== Proteome of subcutaneous adipose tissue from chow-fed male C57BL/6N mice [1-466 of 3728] ==

Subcutaneous fat was taken from male C57BL/6N mice fed a standard chow diet for 16 weeks from four weeks of age. These lean animals served as the reference in a diet-induced obesity study that tested the plasticizer DINCH, a phthalate substitute whose main metabolite can activate PPARγ. Tissue lysates from several animals were pooled before measurement, so the data describe a group average rather than individual mice.

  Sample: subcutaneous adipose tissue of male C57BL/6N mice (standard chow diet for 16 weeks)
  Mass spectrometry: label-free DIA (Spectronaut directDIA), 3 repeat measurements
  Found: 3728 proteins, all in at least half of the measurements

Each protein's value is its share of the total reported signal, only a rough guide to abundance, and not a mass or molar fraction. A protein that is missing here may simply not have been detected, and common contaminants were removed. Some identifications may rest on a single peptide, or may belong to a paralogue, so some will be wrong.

  Alb (Albumin)	22%
  Actb (Actin, cytoplasmic 1)	9.2%
  Hbb-b1 (Hemoglobin subunit beta-1)	6.1%
  Fabp4 (Fatty acid-binding protein, adipocyte)	6.1%
  Actbl2 (Beta-actin-like protein 2)	3.7%
  Hba (Hemoglobin subunit alpha)	3.7%
  Ca3 (Carbonic anhydrase 3)	3.7%
  Tf (Serotransferrin)	1.5%
  Aldoa (Fructose-bisphosphate aldolase A)	0.76%
  Gapdh (Glyceraldehyde-3-phosphate dehydrogenase)	0.76%
  Dcn (Decorin)	0.56%
  H2ac4 (Histone H2A type 1-B)	0.53%
  Eef1a1 (Elongation factor 1-alpha 1)	0.44%
  Hpx (Hemopexin)	0.43%
  Vim (Vimentin)	0.42%
  Lum (Lumican)	0.41%
  H2bc7 (Histone H2B type 1-F/J/L)	0.39%
  Pkm (Pyruvate kinase PKM)	0.35%
  Tkt (Transketolase)	0.33%
  Eno1 (Alpha-enolase)	0.3%
  Ywhag (14-3-3 protein gamma)	0.27%
  Acta2 (Actin, aortic smooth muscle)	0.27%
  Atp5f1b (ATP synthase F(1) complex catalytic subunit beta, mitochondrial)	0.25%
  Tuba1b (Tubulin alpha-1B chain)	0.24%
  Ces1d (Carboxylesterase 1D)	0.24%
  Tpi1 (Triosephosphate isomerase)	0.23%
  Col1a2 (Collagen alpha-2(I) chain)	0.22%
  Atp5f1a (ATP synthase F(1) complex subunit alpha, mitochondrial)	0.22%
  Aldh2 (Aldehyde dehydrogenase, mitochondrial)	0.22%
  Aoc3 (Amine oxidase [copper-containing] 3)	0.21%
  Prdx1 (Peroxiredoxin-1)	0.21%
  Ehd2 (EH domain-containing protein 2)	0.21%
  Mdh2 (Malate dehydrogenase, mitochondrial)	0.21%
  Cd36 (Platelet glycoprotein 4)	0.21%
  Myl11 (Myosin regulatory light chain 11)	0.2%
  Anxa5 (Annexin A5)	0.2%
  Gsn (Gelsolin)	0.19%
  Ppia (Peptidyl-prolyl cis-trans isomerase A)	0.19%
  S100a6 (Protein S100-A6)	0.17%
  Nid1 (Nidogen-1)	0.17%
  Serpina1d (Alpha-1-antitrypsin 1-4)	0.17%
  Plin4 (Perilipin-4)	0.16%
  Dpt (Dermatopontin)	0.16%
  Cav1 (Caveolin-1)	0.16%
  Gpd1 (Glycerol-3-phosphate dehydrogenase [NAD(+)], cytoplasmic)	0.15%
  Plin1 (Perilipin-1)	0.15%
  Mybpc2 (Myosin-binding protein C, fast-type)	0.15%
  Dbi (Acyl-CoA-binding protein)	0.15%
  Serpina3m (Serine protease inhibitor A3M)	0.14%
  Kng1 (Kininogen-1)	0.14%
  Ldha (L-lactate dehydrogenase A chain)	0.14%
  Anxa6 (Annexin A6)	0.14%
  Lmna (Prelamin-A/C)	0.14%
  Cavin2 (Caveolae-associated protein 2)	0.13%
  Pdha1 (Pyruvate dehydrogenase E1 component subunit alpha, somatic form, mitochondrial)	0.13%
  Hnrnpa2b1 (Heterogeneous nuclear ribonucleoproteins A2/B1)	0.13%
  Cat (Catalase)	0.13%
  Myl1 (Myosin light chain 1/3, skeletal muscle isoform)	0.13%
  Anxa2 (Annexin A2)	0.13%
  Hspa8 (Heat shock cognate 71 kDa protein)	0.13%
  Tpm1 (Tropomyosin alpha-1 chain)	0.13%
  Cavin3 (Caveolae-associated protein 3)	0.12%
  Ldhc (L-lactate dehydrogenase C chain)	0.12%
  H3-5 (Histone H3.3C)	0.12%
  Hsp90ab1 (Heat shock protein HSP 90-beta)	0.12%
  Hspa2 (Heat shock-related 70 kDa protein 2)	0.12%
  Pdia3 (Protein disulfide-isomerase A3)	0.12%
  Aldh6a1 (Methylmalonate-semialdehyde/malonate-semialdehyde dehydrogenase [acylating], mitochondrial)	0.12%
  Gc (Vitamin D-binding protein)	0.11%
  Ogn (Mimecan)	0.11%
  Etfa (Electron transfer flavoprotein subunit alpha, mitochondrial)	0.11%
  Lamc1 (Laminin subunit gamma-1)	0.11%
  Serpina3k (Serine protease inhibitor A3K)	0.11%
  P01864 (Ig gamma-2A chain C region secreted form)	0.11%
  Hspd1 (60 kDa heat shock protein, mitochondrial)	0.1%
  Atp2a1 (Sarcoplasmic/endoplasmic reticulum calcium ATPase 1)	0.1%
  Hspa5 (Endoplasmic reticulum chaperone BiP)	0.1%
  Aco2 (Aconitate hydratase, mitochondrial)	0.1%
  Pc (Pyruvate carboxylase, mitochondrial)	0.1%
  Cavin1 (Caveolae-associated protein 1)	0.099%
  Col1a1 (Collagen alpha-1(I) chain)	0.098%
  Ywhab (14-3-3 protein beta/alpha)	0.098%
  Uqcrc1 (Cytochrome b-c1 complex subunit 1, mitochondrial)	0.096%
  Flnc (Filamin-C)	0.094%
  Fasn (Fatty acid synthase)	0.093%
  Hnrnpa1 (Heterogeneous nuclear ribonucleoprotein A1)	0.093%
  Mug1 (Murinoglobulin-1)	0.092%
  Pzp (Pregnancy zone protein)	0.091%
  Park7 (Parkinson disease protein 7 homolog)	0.091%
  Acadm (Medium-chain specific acyl-CoA dehydrogenase, mitochondrial)	0.091%
  Ces1f (Carboxylesterase 1F)	0.089%
  Calr (Calreticulin)	0.088%
  Adipoq (Adiponectin)	0.088%
  Ighm (Immunoglobulin heavy constant mu)	0.088%
  Ak1 (Adenylate kinase isoenzyme 1)	0.087%
  Pgk1 (Phosphoglycerate kinase 1)	0.086%
  Prph (Peripherin)	0.086%
  Prelp (Prolargin)	0.085%
  Casq1 (Calsequestrin-1)	0.085%
  Fth1 (Ferritin heavy chain)	0.085%
  Aldh1a2 (Retinal dehydrogenase 2)	0.083%
  Fbn1 (Fibrillin-1)	0.082%
  Ttn (Titin)	0.082%
  Ivd (Isovaleryl-CoA dehydrogenase, mitochondrial)	0.081%
  Selenbp1 (Methanethiol oxidase)	0.079%
  Pgm1 (Phosphoglucomutase-1)	0.079%
  Myh1 (Myosin-1)	0.079%
  Ighg2b (Immunoglobulin heavy constant gamma 2B)	0.076%
  Apoa1 (Apolipoprotein A-I)	0.075%
  Actn3 (Alpha-actinin-3)	0.074%
  Acsl1 (Long-chain-fatty-acid--CoA ligase 1)	0.074%
  Gstp1 (Glutathione S-transferase P 1)	0.074%
  Plch1 (1-phosphatidylinositol 4,5-bisphosphate phosphodiesterase eta-1)	0.073%
  Myl3 (Myosin light chain 3)	0.073%
  Tnni2 (Troponin I, fast skeletal muscle)	0.073%
  Pdhb (Pyruvate dehydrogenase E1 component subunit beta, mitochondrial)	0.072%
  Vcp (Transitional endoplasmic reticulum ATPase)	0.071%
  Me1 (NADP-dependent malic enzyme)	0.071%
  Tuba3a (Tubulin alpha-3 chain)	0.071%
  Igkc (Immunoglobulin kappa constant)	0.07%
  Mdh1 (Malate dehydrogenase, cytoplasmic)	0.07%
  Serpinc1 (Antithrombin-III)	0.069%
  Ak2 (Adenylate kinase 2, mitochondrial)	0.069%
  Prkar2b (cAMP-dependent protein kinase type II-beta regulatory subunit)	0.069%
  Prdx6 (Peroxiredoxin-6)	0.068%
  Plxna4 (Plexin-A4)	0.067%
  Glul (Glutamine synthetase)	0.067%
  Tubb4b (Tubulin beta-4B chain)	0.067%
  Nid2 (Nidogen-2)	0.067%
  Cfl1 (Cofilin-1)	0.064%
  Hspa1b (Heat shock 70 kDa protein 1B)	0.064%
  Cndp2 (Cytosolic non-specific dipeptidase)	0.063%
  Gnb1 (Guanine nucleotide-binding protein G(I)/G(S)/G(T) subunit beta-1)	0.063%
  Ftl1 (Ferritin light chain 1)	0.063%
  Rnh1 (Ribonuclease inhibitor)	0.062%
  Aspn (Asporin)	0.062%
  Prdx2 (Peroxiredoxin-2)	0.061%
  Acat1 (Acetyl-CoA acetyltransferase, mitochondrial)	0.059%
  Lamb1 (Laminin subunit beta-1)	0.059%
  Gda (Guanine deaminase)	0.057%
  Arhgdia (Rho GDP-dissociation inhibitor 1)	0.056%
  Pgam2 (Phosphoglycerate mutase 2)	0.055%
  Lama4 (Laminin subunit alpha-4)	0.054%
  Hspa9 (Stress-70 protein, mitochondrial)	0.053%
  Ywhae (14-3-3 protein epsilon)	0.053%
  Sptan1 (Spectrin alpha chain, non-erythrocytic 1)	0.053%
  Idh1 (Isocitrate dehydrogenase [NADP] cytoplasmic)	0.052%
  Ppp2cb (Serine/threonine-protein phosphatase 2A catalytic subunit beta isoform)	0.052%
  Scp2 (Sterol carrier protein 2)	0.052%
  Brf2 (Transcription factor IIIB 50 kDa subunit)	0.051%
  Fabp1 (Fatty acid-binding protein, liver)	0.051%
  Got2 (Aspartate aminotransferase, mitochondrial)	0.05%
  Trim16 (Tripartite motif-containing protein 16)	0.05%
  Phgdh (D-3-phosphoglycerate dehydrogenase)	0.05%
  Ogdh (2-oxoglutarate dehydrogenase complex component E1)	0.05%
  Slc25a5 (ADP/ATP translocase 2)	0.05%
  P01746 (Ig heavy chain V region 93G7)	0.049%
  Ndufs1 (NADH-ubiquinone oxidoreductase 75 kDa subunit, mitochondrial)	0.049%
  Acsl5 (Long-chain-fatty-acid--CoA ligase 5)	0.048%
  Cltc (Clathrin heavy chain 1)	0.048%
  Lgals1 (Galectin-1)	0.048%
  Lmnb1 (Lamin-B1)	0.047%
  Mpz (Myelin protein P0)	0.047%
  Aox3 (Aldehyde oxidase 3)	0.047%
  Sdha (Succinate dehydrogenase [ubiquinone] flavoprotein subunit, mitochondrial)	0.046%
  Mbp (Myelin basic protein)	0.046%
  Ywhaz (14-3-3 protein zeta/delta)	0.046%
  Gpx1 (Glutathione peroxidase 1)	0.046%
  Eef2 (Elongation factor 2)	0.045%
  Aldh1l1 (Cytosolic 10-formyltetrahydrofolate dehydrogenase)	0.045%
  H4c1 (Histone H4)	0.044%
  Lama2 (Laminin subunit alpha-2)	0.044%
  Apoh (Beta-2-glycoprotein 1)	0.044%
  Gpd1l (Glycerol-3-phosphate dehydrogenase 1-like protein)	0.043%
  Ctsd (Cathepsin D)	0.043%
  Fga (Fibrinogen alpha chain)	0.043%
  Lipe (Hormone-sensitive lipase)	0.043%
  C3 (Complement C3)	0.043%
  Ptger3 (Prostaglandin E2 receptor EP3 subtype)	0.043%
  Acaa2 (3-ketoacyl-CoA thiolase, mitochondrial)	0.043%
  Mgll (Monoglyceride lipase)	0.043%
  Blvrb (Flavin reductase (NADPH))	0.043%
  Hspg2 (Basement membrane-specific heparan sulfate proteoglycan core protein)	0.043%
  Fabp5 (Fatty acid-binding protein 5)	0.042%
  Dlst (Dihydrolipoyllysine-residue succinyltransferase component of 2-oxoglutarate dehydrogenase complex, mitochondrial)	0.042%
  Eno2 (Gamma-enolase)	0.042%
  Pgk2 (Phosphoglycerate kinase 2)	0.042%
  Acadl (Long-chain specific acyl-CoA dehydrogenase, mitochondrial)	0.042%
  Acads (Short-chain specific acyl-CoA dehydrogenase, mitochondrial)	0.042%
  Cp (Ceruloplasmin)	0.041%
  G6pdx (Glucose-6-phosphate 1-dehydrogenase X)	0.04%
  Actg2 (Actin, gamma-enteric smooth muscle)	0.04%
  Lcp1 (Plastin-2)	0.04%
  Anxa3 (Annexin A3)	0.04%
  Vcl (Vinculin)	0.039%
  Fgb (Fibrinogen beta chain)	0.039%
  Akr1b1 (Aldo-keto reductase family 1 member B1)	0.039%
  Abcf1 (ATP-binding cassette sub-family F member 1)	0.039%
  Gdi2 (Rab GDP dissociation inhibitor beta)	0.039%
  Ppa1 (Inorganic pyrophosphatase)	0.039%
  Gstz1 (Maleylacetoacetate isomerase)	0.039%
  Cs (Citrate synthase, mitochondrial)	0.039%
  Tnnt3 (Troponin T, fast skeletal muscle)	0.038%
  Mcam (Cell surface glycoprotein MUC18)	0.038%
  Dpysl3 (Dihydropyrimidinase-related protein 3)	0.038%
  S100a13 (Protein S100-A13)	0.038%
  Actn1 (Alpha-actinin-1)	0.038%
  Ube2v1 (Ubiquitin-conjugating enzyme E2 variant 1)	0.038%
  Rps27a (Ubiquitin-ribosomal protein eS31 fusion protein)	0.038%
  Serpina1a (Alpha-1-antitrypsin 1-1)	0.037%
  Serpina1b (Alpha-1-antitrypsin 1-2)	0.037%
  Hsp90b1 (Endoplasmin)	0.037%
  Idh3a (Isocitrate dehydrogenase [NAD] subunit alpha, mitochondrial)	0.037%
  Akr1a1 (Aldo-keto reductase family 1 member A1)	0.036%
  Eif4h (Eukaryotic translation initiation factor 4H)	0.036%
  Cfh (Complement factor H)	0.036%
  S100a11 (Protein S100-A11)	0.036%
  Esyt1 (Extended synaptotagmin-1)	0.036%
  Etfb (Electron transfer flavoprotein subunit beta)	0.035%
  Srl (Sarcalumenin)	0.035%
  Cfi (Complement factor I)	0.035%
  Gnb2 (Guanine nucleotide-binding protein G(I)/G(S)/G(T) subunit beta-2)	0.035%
  Tln1 (Talin-1)	0.034%
  P01723 (Ig lambda-1 chain V region)	0.034%
  Myoz1 (Myozenin-1)	0.034%
  Gatd3 (Glutamine amidotransferase-like class 1 domain-containing protein 3, mitochondrial)	0.034%
  Pfkm (ATP-dependent 6-phosphofructokinase, muscle type)	0.034%
  Ctsb (Cathepsin B)	0.034%
  Myh8 (Myosin-8)	0.034%
  Hibadh (3-hydroxyisobutyrate dehydrogenase, mitochondrial)	0.033%
  Pfn1 (Profilin-1)	0.033%
  Ddt (D-dopachrome decarboxylase)	0.033%
  Rap1a (Ras-related protein Rap-1A)	0.032%
  Col6a4 (Collagen alpha-4(VI) chain)	0.032%
  Actg1 (Actin, cytoplasmic 2)	0.032%
  Ckb (Creatine kinase B-type)	0.032%
  Sptbn1 (Spectrin beta chain, non-erythrocytic 1)	0.032%
  Anxa1 (Annexin A1)	0.032%
  Ttr (Transthyretin)	0.032%
  St13 (Hsc70-interacting protein)	0.032%
  Sncg (Gamma-synuclein)	0.032%
  Tgm2 (Protein-glutamine gamma-glutamyltransferase 2)	0.031%
  Pcf11 (Pre-mRNA cleavage complex 2 protein Pcf11)	0.031%
  Prdx3 (Thioredoxin-dependent peroxide reductase, mitochondrial)	0.031%
  Lamb2 (Laminin subunit beta-2)	0.031%
  Sntb1 (Beta-1-syntrophin)	0.031%
  Taldo1 (Transaldolase)	0.031%
  Eef1d (Elongation factor 1-delta)	0.031%
  Acadvl (Very long-chain specific acyl-CoA dehydrogenase, mitochondrial)	0.031%
  Prdx5 (Peroxiredoxin-5, mitochondrial)	0.031%
  Nefm (Neurofilament medium polypeptide)	0.031%
  Slc25a4 (ADP/ATP translocase 1)	0.031%
  Dstn (Destrin)	0.031%
  Ahcy (Adenosylhomocysteinase)	0.031%
  Capzb (F-actin-capping protein subunit beta)	0.031%
  Hbb-b2 (Hemoglobin subunit beta-2)	0.031%
  Plec (Plectin)	0.031%
  Echs1 (Enoyl-CoA hydratase, mitochondrial)	0.031%
  Fhl1 (Four and a half LIM domains protein 1)	0.03%
  Cycs (Cytochrome c, somatic)	0.03%
  Serpina1e (Alpha-1-antitrypsin 1-5)	0.03%
  Pcbp2 (Poly(rC)-binding protein 2)	0.03%
  S100a10 (Protein S100-A10)	0.03%
  Srsf2 (Serine/arginine-rich splicing factor 2)	0.03%
  Slc25a3 (Solute carrier family 25 member 3)	0.029%
  St6galnac1 (Alpha-N-acetylgalactosaminide alpha-2,6-sialyltransferase 1)	0.029%
  F13a1 (Coagulation factor XIII A chain)	0.029%
  Flna (Filamin-A)	0.029%
  Anxa4 (Annexin A4)	0.029%
  Akirin1 (Akirin-1)	0.029%
  P03987 (Ig gamma-3 chain C region)	0.029%
  Cotl1 (Coactosin-like protein)	0.029%
  Fkbp1a (Peptidyl-prolyl cis-trans isomerase FKBP1A)	0.029%
  Rdx (Radixin)	0.029%
  Sdhb (Succinate dehydrogenase [ubiquinone] iron-sulfur subunit, mitochondrial)	0.029%
  Hadha (Trifunctional enzyme subunit alpha, mitochondrial)	0.029%
  H1-3 (Histone H1.3)	0.028%
  P4hb (Protein disulfide-isomerase)	0.028%
  Fabp3 (Fatty acid-binding protein, heart)	0.028%
  Arhgdib (Rho GDP-dissociation inhibitor 2)	0.028%
  Cmbl (Carboxymethylenebutenolidase homolog)	0.028%
  Got1 (Aspartate aminotransferase, cytoplasmic)	0.028%
  Bhmt (Betaine--homocysteine S-methyltransferase 1)	0.028%
  Snx3 (Sorting nexin-3)	0.028%
  Q91V76 (Ester hydrolase C11orf54 homolog)	0.028%
  Fetub (Fetuin-B)	0.028%
  Gstm1 (Glutathione S-transferase Mu 1)	0.028%
  P01680 (Ig kappa chain V-IV region S107B)	0.028%
  Fkbp2 (Peptidyl-prolyl cis-trans isomerase FKBP2)	0.028%
  Dpysl2 (Dihydropyrimidinase-related protein 2)	0.027%
  Tagln (Transgelin)	0.027%
  Rtn2 (Reticulon-2)	0.027%
  Pdia6 (Protein disulfide-isomerase A6)	0.027%
  Aldh7a1 (Alpha-aminoadipic semialdehyde dehydrogenase)	0.027%
  Stip1 (Stress-induced-phosphoprotein 1)	0.027%
  Bin1 (Myc box-dependent-interacting protein 1)	0.027%
  Vps35 (Vacuolar protein sorting-associated protein 35)	0.027%
  Decr1 (2,4-dienoyl-CoA reductase [(3E)-enoyl-CoA-producing], mitochondrial)	0.026%
  Hnrnpk (Heterogeneous nuclear ribonucleoprotein K)	0.026%
  Hadhb (Trifunctional enzyme subunit beta, mitochondrial)	0.026%
  Psmb6 (Proteasome subunit beta type-6)	0.026%
  Comt (Catechol O-methyltransferase)	0.026%
  Snx2 (Sorting nexin-2)	0.026%
  Ppp2r1a (Serine/threonine-protein phosphatase 2A 65 kDa regulatory subunit A alpha isoform)	0.026%
  Nefh (Neurofilament heavy polypeptide)	0.026%
  H1-4 (Histone H1.4)	0.026%
  Chadl (Chondroadherin-like protein)	0.026%
  Fgg (Fibrinogen gamma chain)	0.026%
  Sucla2 (Succinate--CoA ligase [ADP-forming] subunit beta, mitochondrial)	0.026%
  Nefl (Neurofilament light polypeptide)	0.026%
  Fn1 (Fibronectin)	0.026%
  Aldh9a1 (4-trimethylaminobutyraldehyde dehydrogenase)	0.025%
  Rps21 (Small ribosomal subunit protein eS21)	0.025%
  Gpx3 (Glutathione peroxidase 3)	0.025%
  Pebp1 (Phosphatidylethanolamine-binding protein 1)	0.025%
  Bcat2 (Branched-chain-amino-acid aminotransferase, mitochondrial)	0.025%
  Hsp90aa1 (Heat shock protein HSP 90-alpha)	0.025%
  Atp5if1 (ATPase inhibitor, mitochondrial)	0.025%
  H2-K1 (H-2 class I histocompatibility antigen, K-B alpha chain)	0.025%
  Serpinb6 (Serpin B6)	0.025%
  Ces1c (Carboxylesterase 1C)	0.025%
  Cfd (Complement factor D)	0.025%
  Gpi (Glucose-6-phosphate isomerase)	0.024%
  Cox6b1 (Cytochrome c oxidase subunit 6B1)	0.024%
  Hp (Haptoglobin)	0.024%
  Gdi1 (Rab GDP dissociation inhibitor alpha)	0.024%
  Map4k4 (Mitogen-activated protein kinase kinase kinase kinase 4)	0.024%, found in 2 of 3
  Coro1a (Coronin-1A)	0.024%
  Dlat (Dihydrolipoyllysine-residue acetyltransferase component of pyruvate dehydrogenase complex, mitochondrial)	0.024%
  Dld (Dihydrolipoyl dehydrogenase, mitochondrial)	0.024%
  Pepd (Xaa-Pro dipeptidase)	0.024%
  Pcca (Propionyl-CoA carboxylase alpha chain, mitochondrial)	0.024%
  Pgd (6-phosphogluconate dehydrogenase, decarboxylating)	0.024%
  Ecm1 (Extracellular matrix protein 1)	0.024%
  Naxe (NAD(P)H-hydrate epimerase)	0.024%
  Ca5b (Carbonic anhydrase 5B, mitochondrial)	0.023%
  Uba1 (Ubiquitin-like modifier-activating enzyme 1)	0.023%
  Ighg1 (Ig gamma-1 chain C region secreted form)	0.023%
  Mccc1 (Methylcrotonoyl-CoA carboxylase subunit alpha, mitochondrial)	0.023%
  Phb1 (Prohibitin 1)	0.023%
  Psma5 (Proteasome subunit alpha type-5)	0.023%
  Psap (Prosaposin)	0.023%
  Abhd14b (Putative protein-lysine deacylase ABHD14B)	0.023%
  Pgp (Glycerol-3-phosphate phosphatase)	0.023%
  Myl12b (Myosin regulatory light chain 12B)	0.023%
  Pdia4 (Protein disulfide-isomerase A4)	0.023%
  Pdlim7 (PDZ and LIM domain protein 7)	0.022%
  Pygb (Glycogen phosphorylase, brain form)	0.022%
  Eftud2 (116 kDa U5 small nuclear ribonucleoprotein component)	0.022%
  Htr2c (5-hydroxytryptamine receptor 2C)	0.022%
  Suclg1 (Succinate--CoA ligase [ADP/GDP-forming] subunit alpha, mitochondrial)	0.022%
  Eef1g (Elongation factor 1-gamma)	0.022%
  Tuba4a (Tubulin alpha-4A chain)	0.022%
  Mapk3 (Mitogen-activated protein kinase 3)	0.022%
  Msn (Moesin)	0.022%
  Atp6v1b2 (V-type proton ATPase subunit B, brain isoform)	0.022%
  Bsg (Basigin)	0.022%
  P06330 (Ig heavy chain V region AC38 205.12)	0.022%
  Msra (Mitochondrial peptide methionine sulfoxide reductase)	0.022%
  Uqcrb (Cytochrome b-c1 complex subunit 7)	0.022%
  Glo1 (Lactoylglutathione lyase)	0.022%
  Azgp1 (Zinc-alpha-2-glycoprotein)	0.022%
  Plg (Plasminogen)	0.022%
  Mtco2 (Cytochrome c oxidase subunit 2)	0.022%
  Hnrnpa3 (Heterogeneous nuclear ribonucleoprotein A3)	0.021%
  Tufm (Elongation factor Tu, mitochondrial)	0.021%
  Fbxo11 (F-box only protein 11)	0.021%
  Arpc5 (Actin-related protein 2/3 complex subunit 5)	0.021%
  Col14a1 (Collagen alpha-1(XIV) chain)	0.021%
  Fh (Fumarate hydratase, mitochondrial)	0.021%
  Vapb (Vesicle-associated membrane protein-associated protein B)	0.021%
  Cox4i1 (Cytochrome c oxidase subunit 4 isoform 1, mitochondrial)	0.021%
  Myh9 (Myosin-9)	0.021%
  Sorbs1 (Sorbin and SH3 domain-containing protein 1)	0.021%
  Hadh (Hydroxyacyl-coenzyme A dehydrogenase, mitochondrial)	0.021%
  Gsta3 (Glutathione S-transferase A3)	0.021%
  Lmnb2 (Lamin-B2)	0.02%
  Pcbp1 (Poly(rC)-binding protein 1)	0.02%
  Carhsp1 (Calcium-regulated heat stable protein 1)	0.02%
  Acly (ATP-citrate synthase)	0.02%
  Atp5mf (ATP synthase F(0) complex subunit f, mitochondrial)	0.02%
  Tagln2 (Transgelin-2)	0.02%
  Selenop (Selenoprotein P)	0.02%
  Tagln3 (Transgelin-3)	0.02%
  Tubb5 (Tubulin beta-5 chain)	0.02%
  Cyb5a (Cytochrome b5)	0.02%
  Hnrnph1 (Heterogeneous nuclear ribonucleoprotein H)	0.02%
  Usp5 (Ubiquitin carboxyl-terminal hydrolase 5)	0.02%
  Dnm2 (Dynamin-2)	0.02%
  Ak3 (GTP:AMP phosphotransferase AK3, mitochondrial)	0.02%
  Acp1 (Low molecular weight phosphotyrosine protein phosphatase)	0.02%
  Ephx2 (Bifunctional epoxide hydrolase 2)	0.02%
  Myo1c (Unconventional myosin-Ic)	0.02%
  Hsd17b10 (3-hydroxyacyl-CoA dehydrogenase type-2)	0.02%
  Orm1 (Alpha-1-acid glycoprotein 1)	0.02%
  Dmtn (Dematin)	0.019%
  Apoc3 (Apolipoprotein C-III)	0.019%
  Hrg (Histidine-rich glycoprotein)	0.019%
  Mtarc2 (Mitochondrial amidoxime reducing component 2)	0.019%
  Lasp1 (LIM and SH3 domain protein 1)	0.019%
  Impa1 (Inositol monophosphatase 1)	0.019%
  Ier5 (Immediate early response gene 5 protein)	0.019%
  Ndufs3 (NADH dehydrogenase [ubiquinone] iron-sulfur protein 3, mitochondrial)	0.019%
  Col15a1 (Collagen alpha-1(XV) chain)	0.019%
  Ganab (Neutral alpha-glucosidase AB)	0.019%
  Septin2 (Septin-2)	0.019%
  Rps14 (Small ribosomal subunit protein uS11)	0.019%
  Mif (Macrophage migration inhibitory factor)	0.019%
  Rtn4 (Reticulon-4)	0.018%
  Flnb (Filamin-B)	0.018%
  P01637 (Ig kappa chain V-V region T1)	0.018%
  Crip1 (Cysteine-rich protein 1)	0.018%
  Pgam1 (Phosphoglycerate mutase 1)	0.018%
  Rgn (Regucalcin)	0.018%
  Grhpr (Glyoxylate reductase/hydroxypyruvate reductase)	0.018%
  Ech1 (Delta(3,5)-Delta(2,4)-dienoyl-CoA isomerase, mitochondrial)	0.018%
  Cox6c (Cytochrome c oxidase subunit 6C)	0.018%
  Sod2 (Superoxide dismutase [Mn], mitochondrial)	0.018%
  Dab2 (Disabled homolog 2)	0.018%
  Adk (Adenosine kinase)	0.018%
  Arf4 (ADP-ribosylation factor 4)	0.018%
  Vdac1 (Non-selective voltage-gated ion channel VDAC1)	0.018%
  Stx4 (Syntaxin-4)	0.018%
  Ctbp1 (C-terminal-binding protein 1)	0.018%
  Egfr (Epidermal growth factor receptor)	0.018%
  Ncl (Nucleolin)	0.018%
  Srsf1 (Serine/arginine-rich splicing factor 1)	0.018%
  Ywhah (14-3-3 protein eta)	0.018%
  Pgls (6-phosphogluconolactonase)	0.017%
  Qdpr (Dihydropteridine reductase)	0.017%
  Ass1 (Argininosuccinate synthase)	0.017%
  Aldh1a1 (Aldehyde dehydrogenase 1A1)	0.017%
  Steap4 (Metalloreductase STEAP4)	0.017%
  Gsto1 (Glutathione S-transferase omega-1)	0.017%
  Eef1a2 (Elongation factor 1-alpha 2)	0.017%
  Fah (Fumarylacetoacetase)	0.017%
  Cox5b (Cytochrome c oxidase subunit 5B, mitochondrial)	0.017%
  Trim72 (Tripartite motif-containing protein 72)	0.017%
  Cfb (Complement factor B)	0.017%
  Has1 (Hyaluronan synthase 1)	0.017%
  Vps29 (Vacuolar protein sorting-associated protein 29)	0.017%
  Atp5f1c (ATP synthase F(1) complex subunit gamma, mitochondrial)	0.017%
  Iars2 (Isoleucine--tRNA ligase, mitochondrial)	0.017%
  Des (Desmin)	0.017%
  Rab11b (Ras-related protein Rab-11B)	0.017%
  Pdxk (Pyridoxal kinase)	0.017%
  Dhdh (Trans-1,2-dihydrobenzene-1,2-diol dehydrogenase)	0.017%
  Cbr1 (Carbonyl reductase [NADPH] 1)	0.017%
  Plpbp (Pyridoxal phosphate homeostasis protein)	0.017%
  Adh5 (Alcohol dehydrogenase class-3)	0.017%
  Hspe1 (10 kDa heat shock protein, mitochondrial)	0.017%
  P01631 (Ig kappa chain V-II region 26-10)	0.017%
  Psma6 (Proteasome subunit alpha type-6)	0.017%
  Fubp1 (Far upstream element-binding protein 1)	0.016%
  Il1rap (Interleukin-1 receptor accessory protein)	0.016%
  Prkaca (cAMP-dependent protein kinase catalytic subunit alpha)	0.016%
  Cps1 (Carbamoyl-phosphate synthase [ammonia], mitochondrial)	0.016%
  Map1lc3b (Microtubule-associated protein 1 light chain 3 beta)	0.016%
  Mcpt4 (Mast cell protease 4)	0.016%
  Apod (Apolipoprotein D)	0.016%
  Tpm2 (Tropomyosin beta chain)	0.016%
  Bckdha (2-oxoisovalerate dehydrogenase subunit alpha, mitochondrial)	0.016%
  Sepsecs (O-phosphoseryl-tRNA(Sec) selenium transferase)	0.016%
  Acadsb (Short/branched chain specific acyl-CoA dehydrogenase, mitochondrial)	0.016%
  Uqcrfs1 (Cytochrome b-c1 complex subunit Rieske, mitochondrial)	0.016%
  Hmgcs2 (Hydroxymethylglutaryl-CoA synthase, mitochondrial)	0.016%

Albumin, hemoglobin, transferrin and hemopexin rank near the top, reflecting the blood and interstitial fluid that adipose tissue holds, next to adipocyte proteins such as Fabp4, carbonic anhydrase 3, Cd36, Plin4 and Aoc3. The skeletal muscle light chain Myl11 is also detected, most likely from the thin muscle layer that adheres to subcutaneous fat.